MOGS, Mannosyl-oligosaccharide glucosidase in Cavia porcellus [H0WBE6]

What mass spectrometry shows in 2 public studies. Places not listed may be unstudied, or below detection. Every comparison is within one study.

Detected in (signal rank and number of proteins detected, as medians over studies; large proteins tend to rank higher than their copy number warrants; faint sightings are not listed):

• retina | rank 1700 of 6600 (1 study)
• choroid | rank 2700 of 6700 (1 study)
• sclera | rank 2700 of 6100 (1 study)

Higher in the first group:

• aortic constriction plus isoproterenol heart failure vs sham control [left ventricle free wall of guinea pig hearts]: 1.4-fold (n=4)